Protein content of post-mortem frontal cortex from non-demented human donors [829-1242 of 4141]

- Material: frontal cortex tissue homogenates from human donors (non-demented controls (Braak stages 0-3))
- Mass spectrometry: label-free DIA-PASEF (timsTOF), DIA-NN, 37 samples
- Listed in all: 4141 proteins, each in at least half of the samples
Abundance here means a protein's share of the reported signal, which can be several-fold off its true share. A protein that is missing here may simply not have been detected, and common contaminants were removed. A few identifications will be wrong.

Gene	Name	Share (%)	Detected in
NAP1L4	Nucleosome assembly protein 1-like 4	0.022	37/37
ATP5MG	ATP synthase F(0) complex subunit g, mitochondrial	0.022	37/37
MAPRE2	Microtubule-associated protein RP/EB family member 2	0.022	37/37
RPLP2	Large ribosomal subunit protein P2	0.022	37/37
NIPSNAP3A	Protein NipSnap homolog 3A	0.022	37/37
SIGMAR1	Sigma non-opioid intracellular receptor 1	0.022	37/37
IGHG3	Immunoglobulin heavy constant gamma 3	0.022	37/37
TPD52	Tumor protein D52	0.022	37/37
AP3M2	AP-3 complex subunit mu-2	0.022	37/37
GARS1	Glycine--tRNA ligase	0.022	37/37
GLOD4	Glyoxalase domain-containing protein 4	0.022	37/37
PRKAR2B	cAMP-dependent protein kinase type II-beta regulatory subunit	0.022	37/37
POTEI	POTE ankyrin domain family member I	0.022	37/37
PCYT2	Ethanolamine-phosphate cytidylyltransferase	0.022	37/37
ACADVL	Very long-chain specific acyl-CoA dehydrogenase, mitochondrial	0.022	37/37
HNRNPD	Heterogeneous nuclear ribonucleoprotein D0	0.022	37/37
TMX3	Protein disulfide-isomerase TMX3	0.022	37/37
FDX2	Ferredoxin-2, mitochondrial	0.022	37/37
RPSA	Small ribosomal subunit protein uS2	0.022	37/37
ALAD	Delta-aminolevulinic acid dehydratase	0.022	37/37
GALE	UDP-glucose 4-epimerase	0.022	37/37
ARL3	ADP-ribosylation factor-like protein 3	0.022	37/37
AP1B1	AP-1 complex subunit beta-1	0.022	37/37
SUCLA2	Succinate--CoA ligase [ADP-forming] subunit beta, mitochondrial	0.022	37/37
ATP2B3	Plasma membrane calcium-transporting ATPase 3	0.021	37/37
NEFM	Neurofilament medium polypeptide	0.021	37/37
EIF3CL/EIF3C	Eukaryotic translation initiation factor 3 subunit C-like protein	0.021	37/37
SCP2	Sterol carrier protein 2	0.021	37/37
HRAS	GTPase HRas	0.021	37/37
NDUFS8	NADH dehydrogenase [ubiquinone] iron-sulfur protein 8, mitochondrial	0.021	37/37
PC	Pyruvate carboxylase, mitochondrial	0.021	37/37
ACTBL2	Beta-actin-like protein 2	0.021	24/37
NECAB1	N-terminal EF-hand calcium-binding protein 1	0.021	37/37
MAT2B	Methionine adenosyltransferase 2 subunit beta	0.021	37/37
FN3K	Fructosamine-3-kinase	0.021	37/37
NDUFA12	NADH dehydrogenase [ubiquinone] 1 alpha subcomplex subunit 12	0.021	37/37
EPDR1	Mammalian ependymin-related protein 1	0.021	37/37
EEA1	Early endosome antigen 1	0.021	37/37
ENOPH1	Enolase-phosphatase E1	0.021	37/37
RUNDC3A	RUN domain-containing protein 3A	0.021	37/37
TNC	Tenascin	0.021	37/37
ADD3	Gamma-adducin	0.021	37/37
PEPD	Xaa-Pro dipeptidase	0.021	37/37
CRK	Adapter molecule crk	0.021	37/37
SYAP1	Synapse-associated protein 1	0.021	37/37
NUDT3	Diphosphoinositol polyphosphate phosphohydrolase 1	0.021	37/37
ABI1	Abl interactor 1	0.021	37/37
ABLIM1	Actin-binding LIM protein 1	0.021	37/37
MPI	Mannose-6-phosphate isomerase	0.021	37/37
IARS2	Isoleucine--tRNA ligase, mitochondrial	0.021	37/37
NDUFB3	NADH dehydrogenase [ubiquinone] 1 beta subcomplex subunit 3	0.021	37/37
H2AZ1/H2AZ2	Histone H2A.Z	0.021	37/37
CYB5B	Cytochrome b5 type B	0.02	37/37
S100A8	Protein S100-A8	0.02	37/37
PRKACA	cAMP-dependent protein kinase catalytic subunit alpha	0.02	37/37
ABCE1	ATP-binding cassette sub-family E member 1	0.02	37/37
MAPRE1	Microtubule-associated protein RP/EB family member 1	0.02	37/37
IVD	Isovaleryl-CoA dehydrogenase, mitochondrial	0.02	37/37
NDUFB10	NADH dehydrogenase [ubiquinone] 1 beta subcomplex subunit 10	0.02	37/37
PON2	Serum paraoxonase/arylesterase 2	0.02	37/37
PPA2	Inorganic pyrophosphatase 2, mitochondrial	0.02	37/37
GNB4	Guanine nucleotide-binding protein subunit beta-4	0.02	37/37
ANXA2	Annexin A2	0.02	37/37
MMAB	Corrinoid adenosyltransferase MMAB	0.02	37/37
NDUFB5	NADH dehydrogenase [ubiquinone] 1 beta subcomplex subunit 5, mitochondrial	0.02	37/37
COQ6	Ubiquinone biosynthesis monooxygenase COQ6, mitochondrial	0.02	37/37
LRPPRC	Leucine-rich PPR motif-containing protein, mitochondrial	0.02	37/37
GLRX	Glutaredoxin-1	0.02	37/37
UBE2M	NEDD8-conjugating enzyme Ubc12	0.02	37/37
S100A4	Protein S100-A4	0.02	37/37
TST	Thiosulfate sulfurtransferase	0.02	37/37
ACTN2	Alpha-actinin-2	0.02	37/37
TSN	Translin	0.02	37/37
GNPDA1	Glucosamine-6-phosphate deaminase 1	0.02	37/37
DNAJC6	Auxilin	0.02	37/37
A2M	Alpha-2-macroglobulin	0.019	37/37
DDX39B	Spliceosome RNA helicase DDX39B	0.019	37/37
LANCL2	LanC-like protein 2	0.019	37/37
MTPN	Myotrophin	0.019	37/37
SCO2	Protein SCO2 homolog, mitochondrial	0.019	37/37
GNG2	Guanine nucleotide-binding protein G(I)/G(S)/G(O) subunit gamma-2	0.019	37/37
ACOT13	Acyl-coenzyme A thioesterase 13	0.019	37/37
NDUFB9	NADH dehydrogenase [ubiquinone] 1 beta subcomplex subunit 9	0.019	37/37
DLG4	Disks large homolog 4	0.019	37/37
TAGLN2	Transgelin-2	0.019	37/37
OLA1	Obg-like ATPase 1	0.019	37/37
CACYBP	Calcyclin-binding protein	0.019	37/37
ZC2HC1A	Zinc finger C2HC domain-containing protein 1A	0.019	37/37
SLC2A1	Solute carrier family 2, facilitated glucose transporter member 1	0.019	37/37
GMPR2	GMP reductase 2	0.019	37/37
NEBL	Nebulette	0.019	37/37
CD82	CD82 antigen	0.019	37/37
CPE	Carboxypeptidase E	0.019	37/37
SLC4A4	Electrogenic sodium bicarbonate cotransporter 1	0.019	37/37
QPRT	Nicotinate-nucleotide pyrophosphorylase [carboxylating]	0.019	37/37
NDUFA10	NADH dehydrogenase [ubiquinone] 1 alpha subcomplex subunit 10, mitochondrial	0.019	37/37
CAB39	Calcium-binding protein 39	0.019	37/37
ETFDH	Electron transfer flavoprotein-ubiquinone oxidoreductase, mitochondrial	0.019	37/37
UBE2V1	Ubiquitin-conjugating enzyme E2 variant 1	0.019	37/37
MTX1	Metaxin-1	0.019	37/37
TIMM13	Mitochondrial import inner membrane translocase subunit Tim13	0.019	37/37
ATP6V1F	V-type proton ATPase subunit F	0.019	37/37
ACTR1B	Beta-centractin	0.018	37/37
DGLUCY	D-glutamate cyclase, mitochondrial	0.018	37/37
AIFM1	Apoptosis-inducing factor 1, mitochondrial	0.018	37/37
AGK	Acylglycerol kinase, mitochondrial	0.018	37/37
NPM1	Nucleophosmin	0.018	37/37
SH3GL3	Endophilin-A3	0.018	37/37
ATP5MF	ATP synthase F(0) complex subunit f, mitochondrial	0.018	37/37
SDHC	Succinate dehydrogenase cytochrome b560 subunit, mitochondrial	0.018	37/37
ALYREF	THO complex subunit 4	0.018	37/37
COPS8	COP9 signalosome complex subunit 8	0.018	37/37
UBE2K	Ubiquitin-conjugating enzyme E2 K	0.018	37/37
ARMC1	Armadillo repeat-containing protein 1	0.018	37/37
CADM1	Cell adhesion molecule 1	0.018	37/37
DPP10	Inactive dipeptidyl peptidase 10	0.018	37/37
PSMA4	Proteasome subunit alpha type-4	0.018	37/37
PRXL2A	Peroxiredoxin-like 2A	0.018	37/37
PGP	Glycerol-3-phosphate phosphatase	0.018	37/37
ERP29	Endoplasmic reticulum resident protein 29	0.018	37/37
TPBG	Trophoblast glycoprotein	0.018	37/37
CAPZA1	F-actin-capping protein subunit alpha-1	0.018	37/37
SLC6A11	Sodium- and chloride-dependent GABA transporter 3	0.018	37/37
DNPH1	5-hydroxymethyl-dUMP N-hydrolase	0.018	37/37
KIF5C	Kinesin heavy chain isoform 5C	0.018	37/37
PPP5C	Serine/threonine-protein phosphatase 5	0.018	37/37
ADSS2	Adenylosuccinate synthetase isozyme 2	0.018	37/37
PAK2	Serine/threonine-protein kinase PAK 2	0.018	37/37
MAP2K4	Dual specificity mitogen-activated protein kinase kinase 4	0.018	37/37
ABHD16A	Phosphatidylserine lipase ABHD16A	0.018	37/37
RGS7	Regulator of G-protein signaling 7	0.018	37/37
MECR	Enoyl-[acyl-carrier-protein] reductase, mitochondrial	0.018	37/37
RNPEP	Aminopeptidase B	0.018	37/37
SKP1	S-phase kinase-associated protein 1	0.018	37/37
AHSA1	Activator of 90 kDa heat shock protein ATPase homolog 1	0.018	37/37
CAP2	Adenylyl cyclase-associated protein 2	0.018	37/37
CUL3	Cullin-3	0.018	37/37
TIPRL	TIP41-like protein	0.018	37/37
PCCB	Propionyl-CoA carboxylase beta chain, mitochondrial	0.018	37/37
GSR	Glutathione reductase, mitochondrial	0.018	37/37
HINT3	Adenosine 5'-monophosphoramidase HINT3	0.018	37/37
LINGO1	Leucine-rich repeat and immunoglobulin-like domain-containing nogo receptor-interacting protein 1	0.018	37/37
COA3	Cytochrome c oxidase assembly factor 3 homolog, mitochondrial	0.018	37/37
DNAJB1	DnaJ homolog subfamily B member 1	0.018	37/37
SLC2A3	Solute carrier family 2, facilitated glucose transporter member 3	0.017	37/37
MCAM	Cell surface glycoprotein MUC18	0.017	37/37
C11orf54	Ester hydrolase C11orf54	0.017	37/37
PCBP1	Poly(rC)-binding protein 1	0.017	37/37
ACTR1A	Alpha-centractin	0.017	37/37
HAPLN4	Hyaluronan and proteoglycan link protein 4	0.017	37/37
OCIAD1	OCIA domain-containing protein 1	0.017	37/37
SCARB2	Lysosome membrane protein 2	0.017	37/37
ARPC5L	Actin-related protein 2/3 complex subunit 5-like protein	0.017	37/37
ITGB1	Integrin beta-1	0.017	37/37
CHORDC1	Cysteine and histidine-rich domain-containing protein 1	0.017	37/37
NANS	N-acetylneuraminate-9-phosphate synthase	0.017	37/37
CALB2	Calretinin	0.017	37/37
PRKCA	Protein kinase C alpha type	0.017	37/37
GRM2	Metabotropic glutamate receptor 2	0.017	37/37
AP1M1	AP-1 complex subunit mu-1	0.017	37/37
HACD3	Very-long-chain (3R)-3-hydroxyacyl-CoA dehydratase 3	0.017	37/37
S100A9	Protein S100-A9	0.017	37/37
KHSRP	Far upstream element-binding protein 2	0.017	37/37
PSMD3	26S proteasome non-ATPase regulatory subunit 3	0.017	37/37
RARS1	Arginine--tRNA ligase, cytoplasmic	0.017	37/37
AMPD2	AMP deaminase 2	0.017	37/37
DNAJA2	DnaJ homolog subfamily A member 2	0.017	37/37
TMEM109	Voltage-gated monoatomic cation channel TMEM109	0.017	37/37
ACOT9	Acyl-coenzyme A thioesterase 9, mitochondrial	0.017	37/37
RCN2	Reticulocalbin-2	0.017	37/37
ATOX1	Copper transport protein ATOX1	0.017	37/37
RPH3A	Rabphilin-3A	0.017	37/37
COPS6	COP9 signalosome complex subunit 6	0.017	37/37
WDR1	WD repeat-containing protein 1	0.017	37/37
RPS28	Small ribosomal subunit protein eS28	0.017	37/37
ROCK2	Rho-associated protein kinase 2	0.017	37/37
CLIP2	CAP-Gly domain-containing linker protein 2	0.017	37/37
NDUFA6	NADH dehydrogenase [ubiquinone] 1 alpha subcomplex subunit 6	0.017	37/37
GSTZ1	Maleylacetoacetate isomerase	0.017	37/37
YKT6	Synaptobrevin homolog YKT6	0.017	37/37
ABCB7	Iron-sulfur clusters transporter ABCB7, mitochondrial	0.017	37/37
DARS1	Aspartate--tRNA ligase, cytoplasmic	0.017	37/37
BCAS1	Breast carcinoma-amplified sequence 1	0.017	37/37
GFM1	Elongation factor G, mitochondrial	0.017	37/37
ARL8A	ADP-ribosylation factor-like protein 8A	0.017	37/37
DHRS7	Dehydrogenase/reductase SDR family member 7	0.017	37/37
XPNPEP1	Xaa-Pro aminopeptidase 1	0.017	37/37
DNM3	Dynamin-3	0.017	37/37
PPP1CB	Serine/threonine-protein phosphatase PP1-beta catalytic subunit	0.017	37/37
SHISA4	Protein shisa-4	0.017	37/37
ATCAY	Caytaxin	0.017	37/37
RACK1	Small ribosomal subunit protein RACK1	0.016	37/37
CD81	CD81 antigen	0.016	37/37
PFDN1	Prefoldin subunit 1	0.016	37/37
HSPA4L	Heat shock 70 kDa protein 4L	0.016	37/37
SLC8A2	Sodium/calcium exchanger 2	0.016	37/37
NADK2	NAD kinase 2, mitochondrial	0.016	37/37
NDUFB2	NADH dehydrogenase [ubiquinone] 1 beta subcomplex subunit 2, mitochondrial	0.016	36/37
CLIC4	Chloride intracellular channel protein 4	0.016	37/37
GRK2	Beta-adrenergic receptor kinase 1	0.016	37/37
BCAP31	B-cell receptor-associated protein 31	0.016	37/37
GJA1	Gap junction alpha-1 protein	0.016	37/37
EIF4B	Eukaryotic translation initiation factor 4B	0.016	37/37
GNG3	Guanine nucleotide-binding protein G(I)/G(S)/G(O) subunit gamma-3	0.016	37/37
LRP1	Prolow-density lipoprotein receptor-related protein 1	0.016	37/37
ADISSP	Adipose-secreted signaling protein	0.016	37/37
PAFAH1B3	Platelet-activating factor acetylhydrolase IB subunit alpha1	0.016	37/37
GRM3	Metabotropic glutamate receptor 3	0.016	37/37
NDUFC2	NADH dehydrogenase [ubiquinone] 1 subunit C2	0.016	37/37
CAPN2	Calpain-2 catalytic subunit	0.016	37/37
STRAP	Serine-threonine kinase receptor-associated protein	0.016	37/37
PTPA	Serine/threonine-protein phosphatase 2A activator	0.016	37/37
LRRC47	Leucine-rich repeat-containing protein 47	0.016	37/37
WFS1	Wolframin	0.016	37/37
PSMD11	26S proteasome non-ATPase regulatory subunit 11	0.016	37/37
OGA	Protein O-GlcNAcase	0.016	37/37
RPS4X	Small ribosomal subunit protein eS4, X isoform	0.016	37/37
NUDT5	ADP-sugar pyrophosphatase	0.016	37/37
PSMB4	Proteasome subunit beta type-4	0.016	37/37
SCAI	Protein SCAI	0.016	37/37
PSMD8	26S proteasome non-ATPase regulatory subunit 8	0.016	37/37
UFC1	Ubiquitin-fold modifier-conjugating enzyme 1	0.016	37/37
IAH1	Isoamyl acetate-hydrolyzing esterase 1 homolog	0.016	37/37
RPS20	Small ribosomal subunit protein uS10	0.016	37/37
GCA	Grancalcin	0.016	37/37
DYNC1LI1	Cytoplasmic dynein 1 light intermediate chain 1	0.016	37/37
USP14	Ubiquitin carboxyl-terminal hydrolase 14	0.016	37/37
STX7	Syntaxin-7	0.016	37/37
SLC44A2	Choline transporter-like protein 2	0.016	37/37
TUBB	Tubulin beta chain	0.016	37/37
UBE2O	(E3-independent) E2 ubiquitin-conjugating enzyme	0.016	37/37
CRABP1	Cellular retinoic acid-binding protein 1	0.016	37/37
CHP1	Calcineurin B homologous protein 1	0.016	37/37
DUT	Deoxyuridine 5'-triphosphate nucleotidohydrolase, mitochondrial	0.016	37/37
C3	Complement C3	0.016	37/37
PAFAH1B2	Platelet-activating factor acetylhydrolase IB subunit alpha2	0.016	37/37
DDX17	Probable ATP-dependent RNA helicase DDX17	0.016	37/37
CAMKV	CaM kinase-like vesicle-associated protein	0.016	37/37
SLC7A5	Large neutral amino acids transporter small subunit 1	0.016	37/37
SMAP1	Stromal membrane-associated protein 1	0.016	37/37
KYAT3	Kynurenine--oxoglutarate transaminase 3	0.016	37/37
RAB21	Ras-related protein Rab-21	0.016	37/37
GCLC	Glutamate--cysteine ligase catalytic subunit	0.016	37/37
HDHD3	Haloacid dehalogenase-like hydrolase domain-containing protein 3	0.016	37/37
TMEM30A	Cell cycle control protein 50A	0.016	37/37
TOP2B	DNA topoisomerase 2-beta	0.016	36/37
PUF60	Poly(U)-binding-splicing factor PUF60	0.016	37/37
SLC25A46	Mitochondrial outer membrane protein SLC25A46	0.016	37/37
PLS3	Plastin-3	0.016	37/37
RAB18	Ras-related protein Rab-18	0.015	37/37
HLA-A	HLA class I histocompatibility antigen, A alpha chain	0.015	37/37
HARS1	Histidine--tRNA ligase, cytoplasmic	0.015	37/37
PCNA	Proliferating cell nuclear antigen	0.015	37/37
COTL1	Coactosin-like protein	0.015	37/37
SCN2B	Sodium channel regulatory subunit beta-2	0.015	37/37
SFPQ	Splicing factor, proline- and glutamine-rich	0.015	37/37
NAGK	N-acetyl-D-glucosamine kinase	0.015	37/37
ORM2	Alpha-1-acid glycoprotein 2	0.015	37/37
CPNE6	Copine-6	0.015	37/37
OSBPL1A	Oxysterol-binding protein-related protein 1	0.015	37/37
GAS7	Growth arrest-specific protein 7	0.015	37/37
TIMM9	Mitochondrial import inner membrane translocase subunit Tim9	0.015	37/37
HIBADH	3-hydroxyisobutyrate dehydrogenase, mitochondrial	0.015	37/37
NIT1	Deaminated glutathione amidase	0.015	37/37
TLN1	Talin-1	0.015	37/37
RAP1B	Ras-related protein Rap-1b	0.015	37/37
HEBP1	Heme-binding protein 1	0.015	37/37
RAB3D	Ras-related protein Rab-3D	0.015	37/37
NIPSNAP3B	Protein NipSnap homolog 3B	0.015	37/37
PDIA4	Protein disulfide-isomerase A4	0.015	37/37
GSTT2/GSTT2B	Glutathione S-transferase theta-2	0.015	37/37
NFU1	NFU1 iron-sulfur cluster scaffold homolog, mitochondrial	0.015	37/37
GFUS	GDP-L-fucose synthase	0.015	37/37
SLC6A1	Sodium- and chloride-dependent GABA transporter 1	0.015	37/37
ATP6AP2	Renin receptor	0.015	37/37
APEH	Acylamino-acid-releasing enzyme	0.015	37/37
PDIA6	Protein disulfide-isomerase A6	0.015	37/37
CRIP2	Cysteine-rich protein 2	0.015	37/37
DLG2	Disks large homolog 2	0.015	37/37
SGTA	Small glutamine-rich tetratricopeptide repeat-containing protein alpha	0.015	37/37
ITGAV	Integrin alpha-V	0.015	37/37
CZIB	CXXC motif containing zinc binding protein	0.015	37/37
SLIRP	SRA stem-loop-interacting RNA-binding protein, mitochondrial	0.015	37/37
SEZ6L2	Seizure 6-like protein 2	0.015	37/37
HIBCH	3-hydroxyisobutyryl-CoA hydrolase, mitochondrial	0.015	37/37
FHIT	Bis(5'-adenosyl)-triphosphatase	0.015	37/37
NFS1	Cysteine desulfurase	0.015	37/37
WBP2	WW domain-binding protein 2	0.015	37/37
AASDHPPT	L-aminoadipate-semialdehyde dehydrogenase-phosphopantetheinyl transferase	0.015	37/37
ADAM23	Disintegrin and metalloproteinase domain-containing protein 23	0.015	37/37
PHKB	Phosphorylase b kinase regulatory subunit beta	0.015	37/37
ENPP6	Glycerophosphocholine cholinephosphodiesterase ENPP6	0.015	37/37
WIPF2	WAS/WASL-interacting protein family member 2	0.015	37/37
ADO	2-aminoethanethiol dioxygenase	0.015	37/37
IDH1	Isocitrate dehydrogenase [NADP] cytoplasmic	0.015	37/37
SERPING1	Plasma protease C1 inhibitor	0.015	37/37
CRAT	Carnitine O-acetyltransferase	0.015	37/37
LLGL1	Lethal(2) giant larvae protein homolog 1	0.015	37/37
ARFGAP1	ADP-ribosylation factor GTPase-activating protein 1	0.015	37/37
NHERF2	Na(+)/H(+) exchange regulatory cofactor NHE-RF2	0.015	37/37
PIN1	Peptidyl-prolyl cis-trans isomerase NIMA-interacting 1	0.015	37/37
CORO1B	Coronin-1B	0.015	37/37
MCCC2	Methylcrotonoyl-CoA carboxylase beta chain, mitochondrial	0.015	37/37
BBOX1	Gamma-butyrobetaine dioxygenase	0.015	37/37
HSD17B12	Very-long-chain 3-oxoacyl-CoA reductase	0.015	37/37
AGL	Glycogen debranching enzyme	0.015	37/37
GNG12	Guanine nucleotide-binding protein G(I)/G(S)/G(O) subunit gamma-12	0.015	37/37
DCTN3	Dynactin subunit 3	0.015	37/37
SLC25A25	Mitochondrial adenyl nucleotide antiporter SLC25A25	0.015	37/37
LCMT1	Leucine carboxyl methyltransferase 1	0.015	37/37
S100A16	Protein S100-A16	0.015	37/37
EIF3B	Eukaryotic translation initiation factor 3 subunit B	0.015	37/37
DCLK1	Serine/threonine-protein kinase DCLK1	0.014	37/37
VPS26A	Vacuolar protein sorting-associated protein 26A	0.014	37/37
CORO1C	Coronin-1C	0.014	37/37
SLC30A3	Probable proton-coupled zinc antiporter SLC30A3	0.014	37/37
MCEE	Methylmalonyl-CoA epimerase, mitochondrial	0.014	37/37
PRKAR1A	cAMP-dependent protein kinase type I-alpha regulatory subunit	0.014	37/37
WASF3	Actin-binding protein WASF3	0.014	37/37
PRAF2	PRA1 family protein 2	0.014	37/37
RPL26	Large ribosomal subunit protein uL24	0.014	37/37
TPRG1L	Tumor protein p63-regulated gene 1-like protein	0.014	37/37
COPS5	COP9 signalosome complex subunit 5	0.014	37/37
EIF3F	Eukaryotic translation initiation factor 3 subunit F	0.014	37/37
MT-ATP8	ATP synthase F(0) complex subunit 8	0.014	37/37
COX7A2L	Cytochrome c oxidase subunit 7A2-like, mitochondrial	0.014	37/37
NARS1	Asparagine--tRNA ligase, cytoplasmic	0.014	37/37
FLOT1	Flotillin-1	0.014	37/37
OAT	Ornithine aminotransferase, mitochondrial	0.014	37/37
DLG1	Disks large homolog 1	0.014	37/37
RPL36	Large ribosomal subunit protein eL36	0.014	37/37
PSMC1	26S proteasome regulatory subunit 4	0.014	37/37
PFDN2	Prefoldin subunit 2	0.014	37/37
INA	Alpha-internexin	0.014	37/37
PSMB7	Proteasome subunit beta type-7	0.014	37/37
GM2A	Ganglioside GM2 activator	0.014	37/37
NME3	Nucleoside diphosphate kinase 3	0.014	37/37
CACNB4	Voltage-dependent L-type calcium channel subunit beta-4	0.014	37/37
DYNLL1	Dynein light chain 1, cytoplasmic	0.014	37/37
MARCKSL1	MARCKS-related protein	0.014	37/37
PDHX	Pyruvate dehydrogenase protein X component, mitochondrial	0.014	37/37
CLDN11	Claudin-11	0.014	37/37
VGF	Neurosecretory protein VGF	0.014	37/37
LYRM4	LYR motif-containing protein 4	0.014	37/37
CD200	OX-2 membrane glycoprotein	0.014	37/37
TECR	Very-long-chain enoyl-CoA reductase	0.014	37/37
EIF3E	Eukaryotic translation initiation factor 3 subunit E	0.014	37/37
HNMT	Histamine N-methyltransferase	0.014	37/37
APOL2	Apolipoprotein L2	0.014	37/37
CDV3	Protein CDV3 homolog	0.014	37/37
RUFY3	Protein RUFY3	0.014	37/37
GSTM1	Glutathione S-transferase Mu 1	0.014	35/37
VCL	Vinculin	0.014	37/37
SLC8A1	Sodium/calcium exchanger 1	0.014	37/37
ANXA1	Annexin A1	0.014	37/37
XRCC6	X-ray repair cross-complementing protein 6	0.014	37/37
DPP3	Dipeptidyl peptidase 3	0.014	37/37
IRGQ	Immunity-related GTPase family Q protein	0.014	37/37
ASS1	Argininosuccinate synthase	0.014	37/37
NUCB2	Nucleobindin-2	0.014	37/37
HSD17B4	Peroxisomal multifunctional enzyme type 2	0.014	37/37
SLC6A17	Sodium-dependent neutral amino acid transporter SLC6A17	0.014	37/37
SEC14L2	SEC14-like protein 2	0.014	37/37
MAGI2	Membrane-associated guanylate kinase, WW and PDZ domain-containing protein 2	0.014	37/37
RPL12	Large ribosomal subunit protein uL11	0.014	37/37
PA2G4	Proliferation-associated protein 2G4	0.014	37/37
ASPA	Aspartoacylase	0.013	37/37
KCTD16	BTB/POZ domain-containing protein KCTD16	0.013	37/37
AP3S1	AP-3 complex subunit sigma-1	0.013	37/37
UBA3	NEDD8-activating enzyme E1 catalytic subunit	0.013	37/37
PPP3CB	Serine/threonine-protein phosphatase 2B catalytic subunit beta isoform	0.013	37/37
TAOK1	Serine/threonine-protein kinase TAO1	0.013	37/37
DKK3	Dickkopf-related protein 3	0.013	37/37
CETN2	Centrin-2	0.013	37/37
GCDH	Glutaryl-CoA dehydrogenase, mitochondrial	0.013	37/37
PCDH9	Protocadherin-9	0.013	37/37
DDAH2	Putative hydrolase DDAH2	0.013	37/37
ISOC1	Isochorismatase domain-containing protein 1	0.013	37/37
PGRMC1	Membrane-associated progesterone receptor component 1	0.013	37/37
KIAA2012	Uncharacterized protein KIAA2012	0.013	37/37
SORT1	Sortilin	0.013	37/37
DBN1	Drebrin	0.013	37/37
MPST	3-mercaptopyruvate sulfurtransferase	0.013	37/37
SNX12	Sorting nexin-12	0.013	37/37
PSMC2	26S proteasome regulatory subunit 7	0.013	37/37
PBLD	Phenazine biosynthesis-like domain-containing protein	0.013	37/37
HBG1	Hemoglobin subunit gamma-1	0.013	37/37
AQP4	Aquaporin-4	0.013	37/37
TIMM44	Mitochondrial import inner membrane translocase subunit TIM44	0.013	37/37
TWF2	Twinfilin-2	0.013	37/37
ACTR3B	Actin-related protein 3B	0.013	37/37
STX12	Syntaxin-12	0.013	37/37
UBE2D2	Ubiquitin-conjugating enzyme E2 D2	0.013	37/37
SARS2	Serine--tRNA ligase, mitochondrial	0.013	37/37
EIF4E	Eukaryotic translation initiation factor 4E	0.013	37/37
GPR37L1	G-protein coupled receptor 37-like 1	0.013	37/37
RBP1	Retinol-binding protein 1	0.013	37/37
PHYHD1	Phytanoyl-CoA dioxygenase domain-containing protein 1	0.013	37/37
USO1	General vesicular transport factor p115	0.013	37/37
CYB5R1	NADH-cytochrome b5 reductase 1	0.013	37/37
ESYT1	Extended synaptotagmin-1	0.013	37/37
ERO1A	ERO1-like protein alpha	0.013	37/37
TACO1	Translational activator of cytochrome c oxidase 1	0.013	37/37
FLNA	Filamin-A	0.013	37/37
ADAM10	Disintegrin and metalloproteinase domain-containing protein 10	0.013	37/37
SNX2	Sorting nexin-2	0.013	37/37
VAT1L	Synaptic vesicle membrane protein VAT-1 homolog-like	0.013	37/37
VARS1	Valine--tRNA ligase	0.013	37/37
APOA2	Apolipoprotein A-II	0.013	37/37
PPME1	Protein phosphatase methylesterase 1	0.013	37/37
PLIN3	Perilipin-3	0.013	37/37
VPS26B	Vacuolar protein sorting-associated protein 26B	0.013	37/37
RPN1	Dolichyl-diphosphooligosaccharide--protein glycosyltransferase subunit 1	0.013	37/37
SORD	Sorbitol dehydrogenase	0.013	37/37